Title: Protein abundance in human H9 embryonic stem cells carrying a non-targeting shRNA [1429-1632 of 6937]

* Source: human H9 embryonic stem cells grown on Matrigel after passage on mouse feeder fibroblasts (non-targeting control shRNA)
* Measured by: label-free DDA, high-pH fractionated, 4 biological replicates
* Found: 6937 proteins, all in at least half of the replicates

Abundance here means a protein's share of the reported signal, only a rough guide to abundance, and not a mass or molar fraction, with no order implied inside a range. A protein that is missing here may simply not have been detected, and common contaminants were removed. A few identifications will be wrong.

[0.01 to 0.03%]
* ACAA2, 3-ketoacyl-CoA thiolase, mitochondrial
* AFG3L2, Mitochondrial inner membrane m-AAA protease component AFG3L2
* AK3, GTP:AMP phosphotransferase AK3, mitochondrial
* AKAP8, A-kinase anchor protein 8
* AP1M2, AP-1 complex subunit mu-2
* AP3B1, AP-3 complex subunit beta-1
* ARF5, ADP-ribosylation factor 5
* Arglu1, Arginine and glutamate-rich protein 1
* ATL2, Atlastin-2
* ATP5IF1, ATPase inhibitor, mitochondrial
* ATP5MF, ATP synthase F(0) complex subunit f, mitochondrial
* ATP5PB, ATP synthase peripheral stalk subunit b, mitochondrial
* ATXN10, Ataxin-10
* AURKB, Aurora kinase B
* BAZ1A, Bromodomain adjacent to zinc finger domain protein 1A
* BCCIP, BRCA2 and CDKN1A-interacting protein
* BLMH, Bleomycin hydrolase
* BUB1B, Mitotic checkpoint serine/threonine-protein kinase BUB1 beta
* CAPG, Macrophage-capping protein
* CBL, E3 ubiquitin-protein ligase CBL
* CGNL1, Cingulin-like protein 1
* CHD7, Chromodomain-helicase-DNA-binding protein 7
* CKB, Creatine kinase B-type
* CLIC4, Chloride intracellular channel protein 4
* CNPY3, Protein canopy homolog 3
* CUL4B, Cullin-4B
* CWC15, Spliceosome-associated protein CWC15 homolog
* DAZAP1, DAZ-associated protein 1
* DDT/DDTL, D-dopachrome decarboxylase
* DDX1, ATP-dependent RNA helicase DDX1
* DDX39A, ATP-dependent RNA helicase DDX39A
* DDX51, ATP-dependent RNA helicase DDX51
* DDX54, ATP-dependent RNA helicase DDX54
* DIMT1, Dimethyladenosine transferase
* DIS3, Exosome complex exonuclease RRP44
* DNAJC10, DnaJ homolog subfamily C member 10
* DNAJC13, DnaJ homolog subfamily C member 13
* DNAJC2, DnaJ homolog subfamily C member 2
* DPM1, Dolichol-phosphate mannosyltransferase subunit 1
* DRG2, Developmentally-regulated GTP-binding protein 2
* DST, Dystonin
* ECHDC1, Ethylmalonyl-CoA decarboxylase
* ECI2, Enoyl-CoA delta isomerase 2
* EHMT1, Histone-lysine N-methyltransferase EHMT1
* EHMT2, Histone-lysine N-methyltransferase EHMT2
* EIF2B5, Translation initiation factor eIF2B subunit epsilon
* EIF3K, Eukaryotic translation initiation factor 3 subunit K
* ELAVL1, ELAV-like protein 1
* EMC1, ER membrane protein complex subunit 1
* ENAH, Protein enabled homolog
* ERMP1, Endoplasmic reticulum metallopeptidase 1
* ERP44, Endoplasmic reticulum resident protein 44
* EXOC1, Exocyst complex component 1
* EXOSC8, Exosome complex component RRP43
* EXOSC9, Exosome complex component RRP45
* EYA3, Protein phosphatase EYA3
* FAM169A, Soluble lamin-associated protein of 75 kDa
* FAM3C, Protein FAM3C
* FLII, Protein flightless-1 homolog
* GADD45GIP1, Large ribosomal subunit protein mL64
* GAPVD1, GTPase-activating protein and VPS9 domain-containing protein 1
* GATAD2B, Transcriptional repressor p66-beta
* GBF1, Golgi-specific brefeldin A-resistance guanine nucleotide exchange factor 1
* GIGYF2, GRB10-interacting GYF protein 2
* GLUD1/GLUD2, Glutamate dehydrogenase 1, mitochondrial
* GNA13, Guanine nucleotide-binding protein subunit alpha-13
* Gnb1, Guanine nucleotide-binding protein G(I)/G(S)/G(T) subunit beta-1
* GNL3L, Guanine nucleotide-binding protein-like 3-like protein
* GPT2, Alanine aminotransferase 2
* GTF3C2, General transcription factor 3C polypeptide 2
* GTPBP1, GTP-binding protein 1
* HERC2, E3 ubiquitin-protein ligase HERC2
* HMG20A, High mobility group protein 20A
* HMMR, Hyaluronan mediated motility receptor
* IDH3B, Isocitrate dehydrogenase [NAD] subunit beta, mitochondrial
* IMP4, U3 small nucleolar ribonucleoprotein protein IMP4
* INCENP, Inner centromere protein
* ITGB5, Integrin beta-5
* IVD, Isovaleryl-CoA dehydrogenase, mitochondrial
* KIF20A, Kinesin-like protein KIF20A
* KIF20B, Kinesin-like protein KIF20B
* KPNA3, Importin subunit alpha-4
* KYAT3, Kynurenine--oxoglutarate transaminase 3
* LAMB1, Laminin subunit beta-1
* LARP4, La-related protein 4
* LRBA, Lipopolysaccharide-responsive and beige-like anchor protein
* LSG1, Large subunit GTPase 1 homolog
* Lsm6, U6 snRNA-associated Sm-like protein LSm6
* LUC7L2, Putative RNA-binding protein Luc7-like 2
* MAP7, Ensconsin
* MAVS, Mitochondrial antiviral-signaling protein
* MBD3, Methyl-CpG-binding domain protein 3
* MFGE8, Lactadherin
* MIPEP, Mitochondrial intermediate peptidase
* MMS19, MMS19 nucleotide excision repair protein homolog
* MMTAG2, Multiple myeloma tumor-associated protein 2
* MMUT, Methylmalonyl-CoA mutase, mitochondrial
* MORC2, ATPase MORC2
* MPDU1, Mannose-P-dolichol utilization defect 1 protein
* MRPL13, Large ribosomal subunit protein uL13m
* MRPL20, Large ribosomal subunit protein bL20m
* MRPL24, Large ribosomal subunit protein uL24m
* MRPL38, Large ribosomal subunit protein mL38
* MRPL41, Large ribosomal subunit protein mL41
* MRPL45, Large ribosomal subunit protein mL45
* MRPS16, Small ribosomal subunit protein bS16m
* MTA3, Metastasis-associated protein MTA3
* MTOR, Serine/threonine-protein kinase mTOR
* MTX2, Metaxin-2
* MYEF2, Myelin expression factor 2
* NAA25, N-alpha-acetyltransferase 25, NatB auxiliary subunit
* NAA50, N-alpha-acetyltransferase 50
* NACC1, Nucleus accumbens-associated protein 1
* NAE1, NEDD8-activating enzyme E1 regulatory subunit
* NDUFA12, NADH dehydrogenase [ubiquinone] 1 alpha subcomplex subunit 12
* NDUFB10, NADH dehydrogenase [ubiquinone] 1 beta subcomplex subunit 10
* NEDD8, Ubiquitin-like protein NEDD8
* NOP53, Ribosome biogenesis protein NOP53
* NPLOC4, Nuclear protein localization protein 4 homolog
* Nsa2, Ribosome biogenesis protein NSA2 homolog
* NUFIP2, FMR1-interacting protein NUFIP2
* NUP58, Nucleoporin p58/p45
* NUP85, Nuclear pore complex protein Nup85
* OXCT1, Succinyl-CoA:3-ketoacid coenzyme A transferase 1, mitochondrial
* PALM2AKAP2, PALM2-AKAP2 fusion protein
* PBDC1, Protein PBDC1
* PC, Pyruvate carboxylase, mitochondrial
* PDCD10, Programmed cell death protein 10
* PDPR, Pyruvate dehydrogenase phosphatase regulatory subunit, mitochondrial
* PFKL, ATP-dependent 6-phosphofructokinase, liver type
* PGP, Glycerol-3-phosphate phosphatase
* PI4KA, Phosphatidylinositol 4-kinase alpha
* PITPNB, Phosphatidylinositol transfer protein beta isoform
* PITRM1, Presequence protease, mitochondrial
* POLR1E, DNA-directed RNA polymerase I subunit RPA49
* POLR2C, DNA-directed RNA polymerase II subunit RPB3
* PPA2, Inorganic pyrophosphatase 2, mitochondrial
* PPID, Peptidyl-prolyl cis-trans isomerase D
* PPP1R10, Serine/threonine-protein phosphatase 1 regulatory subunit 10
* PPP2R5D, Serine/threonine-protein phosphatase 2A 56 kDa regulatory subunit delta isoform
* PPP4R3A, Serine/threonine-protein phosphatase 4 regulatory subunit 3A
* PPWD1, Peptidylprolyl isomerase domain and WD repeat-containing protein 1
* PQBP1, Polyglutamine-binding protein 1
* PREP, Prolyl endopeptidase
* PRPSAP2, Phosphoribosyl pyrophosphate synthase-associated protein 2
* PSAP, Prosaposin
* Psme3, Proteasome activator complex subunit 3
* PSPH, Phosphoserine phosphatase
* PTGES2, Prostaglandin E synthase 2
* PXDN, Peroxidasin homolog
* PYGB, Glycogen phosphorylase, brain form
* PYGL, Glycogen phosphorylase, liver form
* RANBP3, Ran-binding protein 3
* RAVER1, Ribonucleoprotein PTB-binding 1
* RBM12B, RNA-binding protein 12B
* RBM6, RNA-binding protein 6
* RBP1, Retinol-binding protein 1
* RBPJ, Recombining binding protein suppressor of hairless
* REXO2, Oligoribonuclease, mitochondrial
* RNF20, E3 ubiquitin-protein ligase BRE1A
* RNMT, mRNA cap guanine-N(7) methyltransferase
* RNPEP, Aminopeptidase B
* RPLP1, Large ribosomal subunit protein P1
* SCRN1, Secernin-1
* SEC62, Translocation protein SEC62
* SEPTIN2, Septin-2
* SETD3, Actin-histidine N-methyltransferase
* SH3PXD2B, SH3 and PX domain-containing protein 2B
* SLC39A10, Zinc transporter ZIP10
* SLX9, Ribosome biogenesis protein SLX9 homolog
* Smarcb1, SWI/SNF-related matrix-associated actin-dependent regulator of chromatin subfamily B member 1
* SMARCC2, SWI/SNF complex subunit SMARCC2
* Snx3, Sorting nexin-3
* SNX5, Sorting nexin-5
* SOD2, Superoxide dismutase [Mn], mitochondrial
* SPAG7, Sperm-associated antigen 7
* SRI, Sorcin
* Srsf5, Serine/arginine-rich splicing factor 5
* SRSF6, Serine/arginine-rich splicing factor 6
* STT3B, Dolichyl-diphosphooligosaccharide--protein glycosyltransferase subunit STT3B
* SUCLG2, Succinate--CoA ligase [GDP-forming] subunit beta, mitochondrial
* SUN1, SUN domain-containing protein 1
* Surf4, Surfeit locus protein 4
* TACC3, Transforming acidic coiled-coil-containing protein 3
* TARDBP, TAR DNA-binding protein 43
* TES, Testin
* TMEM43, Transmembrane protein 43
* TMT1A, Thiol S-methyltransferase TMT1A
* TRIM33, E3 ubiquitin-protein ligase TRIM33
* TTC1, Tetratricopeptide repeat protein 1
* TXNRD1, Thioredoxin reductase 1, cytoplasmic
* UBE4B, Ubiquitin conjugation factor E4 B
* UBXN4, UBX domain-containing protein 4
* URB1, Nucleolar pre-ribosomal-associated protein 1
* USP48, Ubiquitin carboxyl-terminal hydrolase 48
* VDAC3, Non-selective voltage-gated ion channel VDAC3
* VPS26A, Vacuolar protein sorting-associated protein 26A
* YTHDF2, YTH domain-containing family protein 2
* ZC3H11A, Zinc finger CCCH domain-containing protein 11A
* ZC3H14, Zinc finger CCCH domain-containing protein 14
* ZC3H4, Zinc finger CCCH domain-containing protein 4
* ZCCHC8, Zinc finger CCHC domain-containing protein 8
* Zranb2, Zinc finger Ran-binding domain-containing protein 2
* ZW10, Centromere/kinetochore protein zw10 homolog